## Escherichia coli ssb – Single-stranded DNA-binding protein

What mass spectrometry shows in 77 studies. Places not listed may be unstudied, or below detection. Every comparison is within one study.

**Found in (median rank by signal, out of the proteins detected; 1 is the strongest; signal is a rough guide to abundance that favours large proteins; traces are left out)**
- cultured cells (Escherichia coli with Escherichia phage hildybeyeler); rank 250 of 2400 (1 study)
- cultured cells (Escherichia coli with Escherichia virus T7); rank 300 of 2700 (1 study)
- biofilm; rank 310 of 2100 (2 studies, 200 to 420)
- adhered cells; rank 290 of 1000 (1 study)
- cultured cells (Escherichia coli with Piromyces finnis); rank 390 of 1600 (1 study)
- cultured cells; rank 400 of 1600 (67 studies, middle half 270 to 510)
- cultured cells (Escherichia coli with Eggerthella lenta); rank 840 of 1300 (1 study)
- SNU-C5 cells (Homo sapiens with Escherichia coli); rank 5500 of 9100 (1 study)

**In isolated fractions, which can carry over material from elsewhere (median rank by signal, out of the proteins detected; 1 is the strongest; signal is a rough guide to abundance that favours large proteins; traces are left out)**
- cultured cells, OOPS interphase; rank 180 of 1100 (1 study)
- cultured cells, soluble high molecular weight fraction; rank 270 of 1800 (1 study)
- cultured cells, insoluble fraction; rank 280 of 2000 (2 studies)
- cultured cells, 20S particles; rank 240 of 1100 (1 study)
- cultured cells, soluble fraction; rank 330 of 2100 (1 study)
- cultured cells, inclusion bodies; rank 320 of 1100 (1 study)

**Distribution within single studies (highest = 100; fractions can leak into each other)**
- fractions of cultured cells: Tris/SDS-soluble fraction 100, Tris/Triton X-100-soluble fraction 64

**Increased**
- periplasmic hGH production (PhoA signal peptide) vs empty vector, in Escherichia coli W3110 Δrha cells carrying a rhamnose-inducible expression vector, grown in LB: 2-fold (n=3)
- aerobic vs anaerobic growth, wild type, in Escherichia coli K-12 MG1655 cells grown in MOPS glucose minimal medium: 1.6-fold (n=3)
- RNase digestion vs no RNase, in OOPS interphase (protein-RNA adducts) from UV-cross-linked Escherichia coli cells: 3.2-fold (n=4)
- EPEC-1 TirAA infection (2 h) vs uninfected, in human SNU-C5 colorectal cancer cells: 54-fold (n=2)

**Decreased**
- combined ettA, uup, yheS and ybiT deletion vs wild type, in Escherichia coli BW25113 total proteome: 1.9-fold (n=2)
- 90 min outgrowth vs stationary phase (0 min), in Escherichia coli K-12 cells growing in LB: 2.4-fold (n=2)
- 0.95 mM glyphosate from start (chronic) vs vehicle control, in Escherichia coli K-12 MG1655 cultures in minimal medium: 1.9-fold (n=3)

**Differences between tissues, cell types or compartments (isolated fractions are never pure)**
- Tris/Triton X-100-soluble fraction vs Tris-soluble fraction, in Escherichia coli K-12 MG1655 cells grown in LB to early stationary phase: quantified only in Triton-soluble (n=3)
- Tris/SDS-soluble fraction vs Tris-soluble fraction, in Escherichia coli K-12 MG1655 cells grown in LB to early stationary phase: quantified only in SDS-soluble (n=3)
- outer membrane vesicles vs parent whole bacteria, in Escherichia coli cultured cells: 9.6-fold lower (n=3)